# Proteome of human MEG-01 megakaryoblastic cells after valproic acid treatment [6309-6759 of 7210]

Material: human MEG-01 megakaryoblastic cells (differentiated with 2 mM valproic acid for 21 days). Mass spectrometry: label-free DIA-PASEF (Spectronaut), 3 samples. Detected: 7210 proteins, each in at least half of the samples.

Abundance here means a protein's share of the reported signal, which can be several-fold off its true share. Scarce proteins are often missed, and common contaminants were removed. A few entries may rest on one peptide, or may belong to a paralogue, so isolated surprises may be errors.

| gene | protein | amount (ppm) |
| --- | --- | --- |
| ARFRP1 | ADP-ribosylation factor-related protein 1 | 4.1 |
| S100A13 | Protein S100-A13 | 4.1 |
| FOXO3 | Forkhead box protein O3 | 4.1 |
| PHF12 | PHD finger protein 12 | 4.1 |
| KIF21A | Kinesin-like protein KIF21A | 4 |
| NDE1 | Nuclear distribution protein nudE homolog 1 | 4 |
| HELB | DNA helicase B | 4 |
| WRAP53 | Telomerase Cajal body protein 1 | 4 |
| TNFRSF10A | Tumor necrosis factor receptor superfamily member 10A | 4 |
| OTUB2 | Ubiquitin thioesterase OTUB2 | 4 |
| AACS | Acetoacetyl-CoA synthetase | 4 |
| PROSER2 | Proline and serine-rich protein 2 | 4 |
| RASSF2 | Ras association domain-containing protein 2 | 4 |
| TAF9 | Transcription initiation factor TFIID subunit 9 | 4 |
| DCAF4L2 | DDB1- and CUL4-associated factor 4-like protein 2 | 4 |
| TRIM16/TRIM16L | Tripartite motif-containing protein 16 | 4 |
| DHX35 | Probable ATP-dependent RNA helicase DHX35 | 4 |
| MED7 | Mediator of RNA polymerase II transcription subunit 7 | 4 |
| FIG4 | Polyphosphoinositide phosphatase | 4 |
| TRERF1 | Transcriptional-regulating factor 1 | 4 |
| BORCS7 | BLOC-1-related complex subunit 7 | 4 |
| AQP1 | Aquaporin-1 | 4 |
| LRRC42 | Leucine-rich repeat-containing protein 42 | 4 |
| NFAT5 | Nuclear factor of activated T-cells 5 | 4 |
| RBMY1B/RBMY1F | RNA-binding motif protein, Y chromosome, family 1 member B | 4 |
| ZSWIM8 | Zinc finger SWIM domain-containing protein 8 | 4 |
| GTPBP8 | GTP-binding protein 8 | 4 |
| TCEA2 | Transcription elongation factor A protein 2 | 4 |
| RAD17 | Cell cycle checkpoint protein RAD17 | 4 |
| RAB3IP | Rab-3A-interacting protein | 4 |
| SIPA1L1 | Signal-induced proliferation-associated 1-like protein 1 | 4 |
| SP2 | Transcription factor Sp2 | 3.9 |
| SNX24 | Sorting nexin-24 | 3.9 |
| TMCC2 | Transmembrane and coiled-coil domains protein 2 | 3.9 |
| RSAD1 | Radical S-adenosyl methionine domain-containing protein 1, mitochondrial | 3.9 |
| AGTPBP1 | Cytosolic carboxypeptidase 1 | 3.9 |
| CCDC9B | Coiled-coil domain-containing protein 9B | 3.9 |
| MAGI1 | Membrane-associated guanylate kinase, WW and PDZ domain-containing protein 1 | 3.9 |
| CNTN1 | Contactin-1 | 3.9 |
| NUDT8 | Mitochondrial coenzyme A diphosphatase NUDT8 | 3.9 |
| GPS2 | G protein pathway suppressor 2 | 3.9 |
| LLGL2 | LLGL scribble cell polarity complex component 2 | 3.9 |
| SBF1 | Myotubularin-related protein 5 | 3.9 |
| DENND2B | DENN domain-containing protein 2B | 3.9 |
| LGALS12 | Galectin-12 | 3.9 |
| CASK | Peripheral plasma membrane protein CASK | 3.9 |
| RAPH1 | Ras-associated and pleckstrin homology domains-containing protein 1 | 3.9 |
| SLC26A8 | Testis anion transporter 1 | 3.9 |
| RAF1 | RAF proto-oncogene serine/threonine-protein kinase | 3.9 |
| RAB39A | Ras-related protein Rab-39A | 3.9 |
| STAT4 | Signal transducer and activator of transcription 4 | 3.9 |
| PLCL1 | Inactive phospholipase C-like protein 1 | 3.9 |
| AKR1C2 | Aldo-keto reductase family 1 member C2 | 3.9 |
| MED21 | Mediator of RNA polymerase II transcription subunit 21 | 3.9 |
| MED9 | Mediator of RNA polymerase II transcription subunit 9 | 3.8 |
| RWDD2B | RWD domain-containing protein 2B | 3.8 |
| IGKV1-8 | Immunoglobulin kappa variable 1-8 | 3.8 |
| ABHD4 | (Lyso)-N-acylphosphatidylethanolamine lipase | 3.8 |
| USP11 | Ubiquitin carboxyl-terminal hydrolase 11 | 3.8 |
| TNFAIP3 | Tumor necrosis factor alpha-induced protein 3 | 3.8 |
| FCGBP | IgGFc-binding protein | 3.8 |
| INTS2 | Integrator complex subunit 2 | 3.8 |
| NIPA1 | Magnesium transporter NIPA1 | 3.8 |
| MST1 | Hepatocyte growth factor-like protein | 3.8 |
| POLA1 | DNA polymerase alpha catalytic subunit | 3.8 |
| ZMYM3 | Zinc finger MYM-type protein 3 | 3.8 |
| FAM83H | Protein FAM83H | 3.8 |
| ALCAM | CD166 antigen | 3.8 |
| TMEM38B | Trimeric intracellular cation channel type B | 3.8 |
| ZGPAT | Zinc finger CCCH-type with G patch domain-containing protein | 3.8 |
| FBLL1 | RNA 2'-O-methyltransferase FBLL1 | 3.8 |
| CROT | Peroxisomal carnitine O-octanoyltransferase | 3.8 |
| CSRP3 | Cysteine and glycine-rich protein 3 | 3.8 |
| ALG13 | UDP-N-acetylglucosamine transferase subunit ALG13 | 3.8 |
| TANC2 | Protein TANC2 | 3.8 |
| ANKRD13D | Ankyrin repeat domain-containing protein 13D | 3.7 |
| WDHD1 | WD repeat and HMG-box DNA-binding protein 1 | 3.7 |
| ARHGAP10 | Rho GTPase-activating protein 10 | 3.7 |
| BBS7 | BBSome complex member BBS7 | 3.7 |
| RIOX2 | Ribosomal oxygenase 2 | 3.7 |
| DHPS | Deoxyhypusine synthase | 3.7 |
| DDX60L | Probable ATP-dependent RNA helicase DDX60-like | 3.7 |
| ZHX1 | Zinc fingers and homeoboxes protein 1 | 3.7 |
| TMEM41A | Transmembrane protein 41A | 3.7 |
| HEATR5A | HEAT repeat-containing protein 5A | 3.7 |
| CLSTN1 | Calsyntenin-1 | 3.7 |
| CRIPT | Cysteine-rich PDZ-binding protein | 3.7 |
| COBLL1 | Cordon-bleu protein-like 1 | 3.7 |
| XPR1 | Solute carrier family 53 member 1 | 3.7 |
| DRAM2 | DNA damage-regulated autophagy modulator protein 2 | 3.7 |
| YAF2 | YY1-associated factor 2 | 3.7 |
| DNAJC17 | DnaJ homolog subfamily C member 17 | 3.7 |
| PAXIP1 | PAX-interacting protein 1 | 3.7 |
| ALAS1 | 5-aminolevulinate synthase, non-specific, mitochondrial | 3.7 |
| CCDC32 | Coiled-coil domain-containing protein 32 | 3.7 |
| RFFL | E3 ubiquitin-protein ligase rififylin | 3.7 |
| MFNG | Beta-1,3-N-acetylglucosaminyltransferase manic fringe | 3.7 |
| ZBED1 | E3 SUMO-protein ligase ZBED1 | 3.7 |
| IGHV1-3 | Immunoglobulin heavy variable 1-3 | 3.7 |
| MCRIP2 | MAPK regulated corepressor interacting protein 2 | 3.7 |
| OTUD7B | OTU domain-containing protein 7B | 3.7 |
| POMGNT1 | Protein O-linked-mannose beta-1,2-N-acetylglucosaminyltransferase 1 | 3.7 |
| C1S | Complement C1s subcomponent | 3.6 |
| WIPI1 | WD repeat domain phosphoinositide-interacting protein 1 | 3.6 |
| IGKV2-28/IGKV2D-28 | Immunoglobulin kappa variable 2-28 | 3.6 |
| PTGER1 | Prostaglandin E2 receptor EP1 subtype | 3.6 |
| IRAK1 | Interleukin-1 receptor-associated kinase 1 | 3.6 |
| CD69 | Early activation antigen CD69 | 3.6 |
| B4GALT7 | Beta-1,4-galactosyltransferase 7 | 3.6 |
| RAD51C | DNA repair protein RAD51 homolog 3 | 3.6 |
| IGLV2-8 | Immunoglobulin lambda variable 2-8 | 3.6 |
| TM7SF3 | Transmembrane 7 superfamily member 3 | 3.6 |
| XYLT2 | Xylosyltransferase 2 | 3.6 |
| MARCHF6 | E3 ubiquitin-protein ligase MARCHF6 | 3.6 |
| GRPEL2 | GrpE protein homolog 2, mitochondrial | 3.6 |
| ZNF644 | Zinc finger protein 644 | 3.6 |
| NSUN5 | 28S rRNA (cytosine-C(5))-methyltransferase | 3.6 |
| ANKRD22 | Ankyrin repeat domain-containing protein 22 | 3.6 |
| TBC1D7 | TBC1 domain family member 7 | 3.6 |
| BRMS1 | Breast cancer metastasis-suppressor 1 | 3.6 |
| SLC26A2 | Sulfate transporter | 3.6 |
| STARD8 | StAR-related lipid transfer protein 8 | 3.6 |
| ZFP14 | Zinc finger protein 14 homolog | 3.5 |
| USP3 | Ubiquitin carboxyl-terminal hydrolase 3 | 3.5 |
| DSN1 | Kinetochore-associated protein DSN1 homolog | 3.5 |
| HAUS3 | HAUS augmin-like complex subunit 3 | 3.5 |
| SMAD4 | Mothers against decapentaplegic homolog 4 | 3.5 |
| DHRS11 | Dehydrogenase/reductase SDR family member 11 | 3.5 |
| TBC1D9 | TBC1 domain family member 9 | 3.5 |
| FBXO11 | F-box only protein 11 | 3.5 |
| CHTF8 | Chromosome transmission fidelity protein 8 homolog | 3.5 |
| HSP90AB3P | Putative heat shock protein HSP 90-beta-3 | 3.5 |
| RCE1 | CAAX prenyl protease 2 | 3.5 |
| ATG2B | Autophagy-related protein 2 homolog B | 3.5 |
| ZKSCAN1 | Zinc finger protein with KRAB and SCAN domains 1 | 3.5 |
| IFI44L | Interferon-induced protein 44-like | 3.5 |
| WDR81 | WD repeat-containing protein 81 | 3.5 |
| IGHV1-46 | Immunoglobulin heavy variable 1-46 | 3.5 |
| CFAP418 | Cilia- and flagella-associated protein 418 | 3.5 |
| MRTFA | Myocardin-related transcription factor A | 3.5 |
| PSD4 | PH and SEC7 domain-containing protein 4 | 3.4 |
| ANAPC16 | Anaphase-promoting complex subunit 16 | 3.4 |
| RC3H1 | Roquin-1 | 3.4 |
| PRMT7 | Protein arginine N-methyltransferase 7 | 3.4 |
| SMIM8 | Small integral membrane protein 8 | 3.4 |
| PPP1R9A | Neurabin-1 | 3.4 |
| HABP4 | Intracellular hyaluronan-binding protein 4 | 3.4 |
| PXK | PX domain-containing protein kinase-like protein | 3.4 |
| SERPINA4 | Kallistatin | 3.4 |
| IGLV3-1 | Immunoglobulin lambda variable 3-1 | 3.4 |
| PTPRJ | Receptor-type tyrosine-protein phosphatase eta | 3.4 |
| EAF1 | ELL-associated factor 1 | 3.4 |
| PABIR1 | PPP2R1A-PPP2R2A-interacting phosphatase regulator 1 | 3.4 |
| STX18 | Syntaxin-18 | 3.4 |
| EXOG | Nuclease EXOG, mitochondrial | 3.4 |
| INPP5F | Phosphatidylinositide phosphatase SAC2 | 3.4 |
| MPLKIP | M-phase-specific PLK1-interacting protein | 3.4 |
| MAGEA1 | Melanoma-associated antigen 1 | 3.4 |
| ADAT2 | tRNA-specific adenosine deaminase 2 | 3.3 |
| ZKSCAN8 | Zinc finger protein with KRAB and SCAN domains 8 | 3.3 |
| MAPK12 | Mitogen-activated protein kinase 12 | 3.3 |
| KIF23 | Kinesin-like protein KIF23 | 3.3 |
| DENND6A | Protein DENND6A | 3.3 |
| DACT3 | Dapper homolog 3 | 3.3 |
| CT45A6/CT45A5/CT45A10/… | Cancer/testis antigen family 45 member A6 | 3.3 |
| HIP1 | Huntingtin-interacting protein 1 | 3.3 |
| CEP68 | Centrosomal protein of 68 kDa | 3.3 |
| AFAP1 | Actin filament-associated protein 1 | 3.3 |
| MCF2L | Guanine nucleotide exchange factor DBS | 3.3 |
| TAF6L | TAF6-like RNA polymerase II p300/CBP-associated factor-associated factor 65 kDa subunit 6L | 3.3 |
| STAR | Steroidogenic acute regulatory protein, mitochondrial | 3.3 |
| IGSF8 | Immunoglobulin superfamily member 8 | 3.3 |
| SCYL3 | Protein-associating with the carboxyl-terminal domain of ezrin | 3.3 |
| CRTC3 | CREB-regulated transcription coactivator 3 | 3.3 |
| KLHL9 | Kelch-like protein 9 | 3.3 |
| PKP1 | Plakophilin-1 | 3.3 |
| CCDC12 | Coiled-coil domain-containing protein 12 | 3.3 |
| ANKRD49 | Ankyrin repeat domain-containing protein 49 | 3.3 |
| PPM1K | Protein phosphatase Mn(2+)-dependent 1K | 3.3 |
| RASA4B/RASA4 | Ras GTPase-activating protein 4B | 3.3 |
| SETDB1 | Histone-lysine N-methyltransferase SETDB1 | 3.3 |
| POT1 | Protection of telomeres protein 1 | 3.3 |
| NSL1 | Kinetochore-associated protein NSL1 homolog | 3.3 |
| CCNL1 | Cyclin-L1 | 3.3 |
| DLGAP5 | Disks large-associated protein 5 | 3.3 |
| PPP4R3B | Serine/threonine-protein phosphatase 4 regulatory subunit 3B | 3.3 |
| KMT2C | Histone-lysine N-methyltransferase 2C | 3.3 |
| ARL4A | ADP-ribosylation factor-like protein 4A | 3.2 |
| RAB3A | Ras-related protein Rab-3A | 3.2 |
| URM1 | Ubiquitin-related modifier 1 | 3.2 |
| RELB | Transcription factor RelB | 3.2 |
| MUC19 | Mucin-19 | 3.2 |
| CFD | Complement factor D | 3.2 |
| NCOA1 | Nuclear receptor coactivator 1 | 3.2 |
| SIRT6 | NAD-dependent protein deacylase sirtuin-6 | 3.2 |
| YJU2 | Splicing factor YJU2 | 3.2 |
| ZDHHC18 | Palmitoyltransferase ZDHHC18 | 3.2 |
| UHRF1 | E3 ubiquitin-protein ligase UHRF1 | 3.2 |
| OSBPL1A | Oxysterol-binding protein-related protein 1 | 3.2 |
| ZDHHC2 | Palmitoyltransferase ZDHHC2 | 3.2 |
| INTS8 | Integrator complex subunit 8 | 3.2 |
| KLHL42 | Kelch-like protein 42 | 3.2 |
| COMMD9 | COMM domain-containing protein 9 | 3.2 |
| GANC | Neutral alpha-glucosidase C | 3.2 |
| SYT3 | Synaptotagmin-3 | 3.2 |
| GET1 | Guided entry of tail-anchored proteins factor 1 | 3.2 |
| PRIM1 | DNA primase small subunit | 3.2 |
| IDUA | Alpha-L-iduronidase | 3.2 |
| CCNT2 | Cyclin-T2 | 3.2 |
| SEC14L2 | SEC14-like protein 2 | 3.2 |
| CKAP2 | Cytoskeleton-associated protein 2 | 3.2 |
| PM20D2 | Xaa-Arg dipeptidase | 3.2 |
| PRR12 | Proline-rich protein 12 | 3.2 |
| SLC2A4 | Solute carrier family 2, facilitated glucose transporter member 4 | 3.1 |
| PTPN18 | Tyrosine-protein phosphatase non-receptor type 18 | 3.1 |
| CCDC186 | Coiled-coil domain-containing protein 186 | 3.1 |
| POMT2 | Protein O-mannosyl-transferase 2 | 3.1 |
| CGREF1 | Cell growth regulator with EF hand domain protein 1 | 3.1 |
| GINS1 | DNA replication complex GINS protein PSF1 | 3.1 |
| DPM3 | Dolichol-phosphate mannosyltransferase subunit 3 | 3.1 |
| NT5C3B | 7-methylguanosine phosphate-specific 5'-nucleotidase | 3.1 |
| SLC25A26 | Mitochondrial S-adenosylmethionine carrier protein | 3.1 |
| PSME3IP1 | PSME3-interacting protein | 3.1 |
| SYNJ1 | Synaptojanin-1 | 3.1 |
| DOP1A | Protein DOP1A | 3.1 |
| ATF2 | Cyclic AMP-dependent transcription factor ATF-2 | 3.1 |
| ZKSCAN4 | Zinc finger protein with KRAB and SCAN domains 4 | 3.1 |
| CAMSAP2 | Calmodulin-regulated spectrin-associated protein 2 | 3.1 |
| ERCC1 | DNA excision repair protein ERCC-1 | 3.1 |
| PDP2 | [Pyruvate dehydrogenase [acetyl-transferring]]-phosphatase 2, mitochondrial | 3.1 |
| NEDD1 | Protein NEDD1 | 3.1 |
| C1orf43 | Protein C1orf43 | 3.1 |
| IL2RG | Cytokine receptor common subunit gamma | 3.1 |
| MSH3 | DNA mismatch repair protein Msh3 | 3.1 |
| NSUN6 | tRNA (cytosine(72)-C(5))-methyltransferase NSUN6 | 3.1 |
| HHEX | Hematopoietically-expressed homeobox protein HHEX | 3.1 |
| MTMR1 | Phosphatidylinositol-3-phosphate phosphatase MTMR1 | 3.1 |
| NPY1R | Neuropeptide Y receptor type 1 | 3.1 |
| LYRM9 | LYR motif-containing protein 9 | 3.1 |
| AEBP1 | Adipocyte enhancer-binding protein 1 | 3.1 |
| FHIP1B | FHF complex subunit HOOK-interacting protein 1B | 3.1 |
| KPNA5 | Importin subunit alpha-6 | 3.1 |
| NSMAF | Protein FAN | 3.1 |
| IGKV1D-33/IGKV1-33 | Immunoglobulin kappa variable 1D-33 | 3 |
| ZFYVE19 | Abscission/NoCut checkpoint regulator | 3 |
| CKS1B | Cyclin-dependent kinases regulatory subunit 1 | 3 |
| RCHY1 | RING finger and CHY zinc finger domain-containing protein 1 | 3 |
| ZMIZ1 | Zinc finger MIZ domain-containing protein 1 | 3 |
| METTL17 | Ribosome assembly protein METTL17, mitochondrial | 3 |
| ATAD2 | ATPase family AAA domain-containing protein 2 | 3 |
| MTRFR | Mitochondrial translation release factor in rescue | 3 |
| ZNF460 | Zinc finger protein 460 | 3 |
| PRKAG2 | 5'-AMP-activated protein kinase subunit gamma-2 | 3 |
| CLIC6 | Chloride intracellular channel protein 6 | 3 |
| ZNF566 | Zinc finger protein 566 | 3 |
| TCEAL1 | Transcription elongation factor A protein-like 1 | 3 |
| IGFALS | Insulin-like growth factor-binding protein complex acid labile subunit | 3 |
| SLC41A3 | Solute carrier family 41 member 3 | 3 |
| F12 | Coagulation factor XII | 3 |
| RFXANK | DNA-binding protein RFXANK | 3 |
| KAT2B | Histone acetyltransferase KAT2B | 3 |
| PALS1 | Protein PALS1 | 3 |
| ZNF281 | Zinc finger protein 281 | 3 |
| TRPC4AP | Short transient receptor potential channel 4-associated protein | 3 |
| GCHFR | GTP cyclohydrolase 1 feedback regulatory protein | 3 |
| PPP1R13L | RelA-associated inhibitor | 3 |
| NUDT15 | Nucleotide triphosphate diphosphatase NUDT15 | 3 |
| ZNF121 | Zinc finger protein 121 | 3 |
| MBNL3 | Muscleblind-like protein 3 | 3 |
| ELOF1 | Transcription elongation factor 1 homolog | 3 |
| TAF5 | Transcription initiation factor TFIID subunit 5 | 3 |
| ZNF175 | Zinc finger protein 175 | 3 |
| ARRDC1 | Arrestin domain-containing protein 1 | 3 |
| OLFM4 | Olfactomedin-4 | 3 |
| ADAT3 | Probable inactive tRNA-specific adenosine deaminase-like protein 3 | 3 |
| APOC4 | Apolipoprotein C-IV | 2.9 |
| AP4S1 | AP-4 complex subunit sigma-1 | 2.9 |
| MYO10 | Unconventional myosin-X | 2.9 |
| TEK | Angiopoietin-1 receptor | 2.9 |
| APBB1 | Amyloid beta precursor protein binding family B member 1 | 2.9 |
| FBXL12 | F-box/LRR-repeat protein 12 | 2.9 |
| SH2B3 | SH2B adapter protein 3 | 2.9 |
| POLR2J/POLR2J2/POLR2J3 | DNA-directed RNA polymerase II subunit RPB11-a | 2.9 |
| KLHDC4 | Kelch domain-containing protein 4 | 2.9 |
| ADH1C | Alcohol dehydrogenase 1C | 2.9 |
| FEZ1 | Fasciculation and elongation protein zeta-1 | 2.9 |
| ERN1 | Serine/threonine-protein kinase/endoribonuclease IRE1 | 2.9 |
| ORC4 | Origin recognition complex subunit 4 | 2.9 |
| HEMGN | Hemogen | 2.9 |
| ACAD10 | Acyl-CoA dehydrogenase family member 10 | 2.9 |
| KLHL26 | Kelch-like protein 26 | 2.9 |
| KLHDC8B | Kelch domain-containing protein 8B | 2.9 |
| PDSS1 | All trans-polyprenyl-diphosphate synthase PDSS1 | 2.9 |
| NCR3LG1 | Natural cytotoxicity triggering receptor 3 ligand 1 | 2.9 |
| MTMR3 | Phosphatidylinositol-3,5-bisphosphate 3-phosphatase MTMR3 | 2.9 |
| PGAP4 | GPI-N-acetylgalactosamine transferase PGAP4 | 2.9 |
| PDCD7 | Programmed cell death protein 7 | 2.9 |
| ANGEL2 | Protein angel homolog 2 | 2.9 |
| ALDH1A2 | Retinal dehydrogenase 2 | 2.9 |
| PLK1 | Serine/threonine-protein kinase PLK1 | 2.9 |
| HPS3 | BLOC-2 complex member HPS3 | 2.9 |
| DIPK2A | Divergent protein kinase domain 2A | 2.9 |
| C6 | Complement component C6 | 2.9 |
| SGMS1 | Phosphatidylcholine:ceramide cholinephosphotransferase 1 | 2.8 |
| TUSC2 | Tumor suppressor candidate 2 | 2.8 |
| TRMT11 | tRNA (guanine(10)-N(2))-methyltransferase TRMT11 | 2.8 |
| CTSW | Cathepsin W | 2.8 |
| RNF169 | E3 ubiquitin-protein ligase RNF169 | 2.8 |
| XYLB | Xylulose kinase | 2.8 |
| ROBO1 | Roundabout homolog 1 | 2.8 |
| CACNB3 | Voltage-dependent L-type calcium channel subunit beta-3 | 2.8 |
| ZER1 | Protein zer-1 homolog | 2.8 |
| CCDC82 | Coiled-coil domain-containing protein 82 | 2.8 |
| MTERF4 | Transcription termination factor 4, mitochondrial | 2.8 |
| SERPINA5 | Plasma serine protease inhibitor | 2.8 |
| EPHB4 | Ephrin type-B receptor 4 | 2.8 |
| AMZ2 | Archaemetzincin-2 | 2.8 |
| APOM | Apolipoprotein M | 2.8 |
| MDGA1 | MAM domain-containing glycosylphosphatidylinositol anchor protein 1 | 2.8 |
| PICK1 | PRKCA-binding protein | 2.8 |
| AIRIM | AFG2-interacting ribosome maturation factor | 2.8 |
| TIMM17A | Mitochondrial import inner membrane translocase subunit Tim17-A | 2.8 |
| NCAPG2 | Condensin-2 complex subunit G2 | 2.8 |
| FOCAD | Focadhesin | 2.8 |
| LRP10 | Low-density lipoprotein receptor-related protein 10 | 2.8 |
| PDCD2L | Programmed cell death protein 2-like | 2.8 |
| SLC6A2 | Sodium-dependent noradrenaline transporter | 2.8 |
| RNF7 | RING-box protein 2 | 2.8 |
| FADS3 | Fatty acid desaturase 3 | 2.8 |
| DCAF10 | DDB1- and CUL4-associated factor 10 | 2.8 |
| PKP4 | Plakophilin-4 | 2.8 |
| GLUD2 | Glutamate dehydrogenase 2, mitochondrial | 2.8 |
| ZNF155 | Zinc finger protein 155 | 2.8 |
| ATF7IP | Activating transcription factor 7-interacting protein 1 | 2.8 |
| ROR2 | Tyrosine-protein kinase transmembrane receptor ROR2 | 2.8 |
| ATF6 | Cyclic AMP-dependent transcription factor ATF-6 alpha | 2.7 |
| PLEKHA8P1/PLEKHA8 | Putative protein PLEKHA9 | 2.7 |
| EP400 | E1A-binding protein p400 | 2.7 |
| RPS6KA5 | Ribosomal protein S6 kinase alpha-5 | 2.7 |
| IFI30 | Gamma-interferon-inducible lysosomal thiol reductase | 2.7 |
| SEL1L3 | Protein sel-1 homolog 3 | 2.7 |
| CLEC3B | Tetranectin | 2.7 |
| TMEM222 | Transmembrane protein 222 | 2.7 |
| MAGI3 | Membrane-associated guanylate kinase, WW and PDZ domain-containing protein 3 | 2.7 |
| POP5 | Ribonuclease P/MRP protein subunit POP5 | 2.7 |
| PHLDB1 | Pleckstrin homology-like domain family B member 1 | 2.7 |
| ZNF302 | Zinc finger protein 302 | 2.7 |
| ZNF7 | Zinc finger protein 7 | 2.7 |
| PLA2G12A | Group XIIA secretory phospholipase A2 | 2.7 |
| ABRAXAS1 | BRCA1-A complex subunit Abraxas 1 | 2.7 |
| CDKN1B | Cyclin-dependent kinase inhibitor 1B | 2.7 |
| IGHV2-26 | Immunoglobulin heavy variable 2-26 | 2.7 |
| MASP1 | Mannan-binding lectin serine protease 1 | 2.7 |
| CEP43 | Centrosomal protein 43 | 2.7 |
| SPAG1 | Sperm-associated antigen 1 | 2.7 |
| DUSP7 | Dual specificity protein phosphatase 7 | 2.7 |
| AFAP1L1 | Actin filament-associated protein 1-like 1 | 2.7 |
| APOF | Apolipoprotein F | 2.7 |
| BRWD1 | Bromodomain and WD repeat-containing protein 1 | 2.7 |
| GPAM | Glycerol-3-phosphate acyltransferase 1, mitochondrial | 2.7 |
| WASHC2C | WASH complex subunit 2C | 2.7 |
| LIAS | Lipoyl synthase, mitochondrial | 2.7 |
| ARHGEF11 | Rho guanine nucleotide exchange factor 11 | 2.7 |
| SMG7 | Nonsense-mediated mRNA decay factor SMG7 | 2.7 |
| SLC25A25 | Mitochondrial adenyl nucleotide antiporter SLC25A25 | 2.7 |
| RNASEH2C | Ribonuclease H2 subunit C | 2.7 |
| TNRC6C | Trinucleotide repeat-containing gene 6C protein | 2.7 |
| GPBP1L1 | Vasculin-like protein 1 | 2.7 |
| MEGF9 | Multiple epidermal growth factor-like domains protein 9 | 2.6 |
| TMT1B | Thiol S-methyltransferase TMT1B | 2.6 |
| GABPA | GA-binding protein alpha chain | 2.6 |
| CWF19L2 | CWF19-like protein 2 | 2.6 |
| ZNF687 | Zinc finger protein 687 | 2.6 |
| COG8 | Conserved oligomeric Golgi complex subunit 8 | 2.6 |
| IGHE | Immunoglobulin heavy constant epsilon | 2.6 |
| COMMD7 | COMM domain-containing protein 7 | 2.6 |
| NDUFAF8 | NADH dehydrogenase [ubiquinone] 1 alpha subcomplex assembly factor 8 | 2.6 |
| ORC1 | Origin recognition complex subunit 1 | 2.6 |
| FAM210B | Protein FAM210B, mitochondrial | 2.6 |
| ITFG1 | T-cell immunomodulatory protein | 2.6 |
| C9orf40 | Uncharacterized protein C9orf40 | 2.6 |
| SPC24 | Kinetochore protein Spc24 | 2.6 |
| ASB3 | Ankyrin repeat and SOCS box protein 3 | 2.6 |
| ARID4A | AT-rich interactive domain-containing protein 4A | 2.6 |
| ZNF512B | Zinc finger protein 512B | 2.6 |
| USP34 | Ubiquitin carboxyl-terminal hydrolase 34 | 2.6 |
| JARID2 | Protein Jumonji | 2.6 |
| RILPL2 | RILP-like protein 2 | 2.6 |
| SLC25A53 | Solute carrier family 25 member 53 | 2.6 |
| FRMD3 | FERM domain-containing protein 3 | 2.6 |
| CALCRL | Calcitonin gene-related peptide type 1 receptor | 2.6 |
| SELENOO | Protein adenylyltransferase SelO, mitochondrial | 2.6 |
| AKAP10 | A-kinase anchor protein 10, mitochondrial | 2.6 |
| DET1 | DET1 homolog | 2.6 |
| ATF7IP2 | Activating transcription factor 7-interacting protein 2 | 2.6 |
| PWWP2A | PWWP domain-containing protein 2A | 2.6 |
| PRMT2 | Protein arginine N-methyltransferase 2 | 2.6 |
| TSR2 | Pre-rRNA-processing protein TSR2 homolog | 2.5 |
| TNRC18 | Trinucleotide repeat-containing gene 18 protein | 2.5 |
| CDK19 | Cyclin-dependent kinase 19 | 2.5 |
| APOBEC3D | DNA dC->dU-editing enzyme APOBEC-3D | 2.5 |
| CDK5RAP2 | CDK5 regulatory subunit-associated protein 2 | 2.5 |
| RPAP2 | Putative RNA polymerase II subunit B1 CTD phosphatase RPAP2 | 2.5 |
| FAM161B | Protein FAM161B | 2.5 |
| HAUS2 | HAUS augmin-like complex subunit 2 | 2.5 |
| RNF167 | E3 ubiquitin-protein ligase RNF167 | 2.5 |
| FAM83D | Protein FAM83D | 2.5 |
| DDX28 | Probable ATP-dependent RNA helicase DDX28 | 2.5 |
| TEP1 | Telomerase protein component 1 | 2.5 |
| STON1 | Stonin-1 | 2.5 |
| ZFAND3 | AN1-type zinc finger protein 3 | 2.5 |
| BRF1 | Transcription factor IIIB 90 kDa subunit | 2.5 |
| DBH | Dopamine beta-hydroxylase | 2.5 |
| PDE4DIP | Myomegalin | 2.5 |
| PLEKHG3 | Pleckstrin homology domain-containing family G member 3 | 2.5 |
| IGKV1D-8 | Immunoglobulin kappa variable 1D-8 | 2.5 |
| PLEKHF1 | Pleckstrin homology domain-containing family F member 1 | 2.5 |
| ZNF154 | Zinc finger protein 154 | 2.5 |
| RECQL5 | ATP-dependent DNA helicase Q5 | 2.5 |
| NDEL1 | Nuclear distribution protein nudE-like 1 | 2.5 |
| MASP2 | Mannan-binding lectin serine protease 2 | 2.5 |
| NPRL2 | GATOR1 complex protein NPRL2 | 2.5 |
| Q8N1Y9 | Putative uncharacterized protein FLJ37218 | 2.5 |
| KDM6A | Lysine-specific demethylase 6A | 2.5 |
| CRELD1 | Protein disulfide isomerase CRELD1 | 2.5 |
| PPM1L | Protein phosphatase 1L | 2.5 |
| UACA | Uveal autoantigen with coiled-coil domains and ankyrin repeats | 2.5 |
| ZNF143 | Zinc finger protein 143 | 2.5 |
| BLTP3B | Bridge-like lipid transfer protein family member 3B | 2.5 |
| KCTD2 | BTB/POZ domain-containing protein KCTD2 | 2.4 |
| TMEM120A | Transmembrane protein 120A | 2.4 |
| SLC20A2 | Sodium-dependent phosphate transporter 2 | 2.4 |
| HOXC6 | Homeobox protein Hox-C6 | 2.4 |
| OBI1 | ORC ubiquitin ligase 1 | 2.4 |
| OSBPL5 | Oxysterol-binding protein-related protein 5 | 2.4 |
| LAMA2 | Laminin subunit alpha-2 | 2.4 |
| PGM5 | Phosphoglucomutase-like protein 5 | 2.4 |
| SUPT7L | STAGA complex 65 subunit gamma | 2.4 |
| DYNLT3 | Dynein light chain Tctex-type 3 | 2.4 |
| IGHV1-2 | Immunoglobulin heavy variable 1-2 | 2.4 |
| SRSF8 | Serine/arginine-rich splicing factor 8 | 2.4 |
| EGLN1 | Egl nine homolog 1 | 2.4 |
| ABCG2 | Broad substrate specificity ATP-binding cassette transporter ABCG2 | 2.4 |
| PPIP5K1 | Inositol hexakisphosphate and diphosphoinositol-pentakisphosphate kinase 1 | 2.4 |
| H2AC20/H2AC18 | Histone H2A type 2-C | 2.4 |
| CCL3L1 | C-C motif chemokine 3-like 1 | 2.4 |
| ABCD4 | Lysosomal cobalamin transporter ABCD4 | 2.4 |
| USP16 | Ubiquitin carboxyl-terminal hydrolase 16 | 2.4 |
| ROBO2 | Roundabout homolog 2 | 2.4 |
| ENDOG | Endonuclease G, mitochondrial | 2.4 |
| RAD1 | Cell cycle checkpoint protein RAD1 | 2.4 |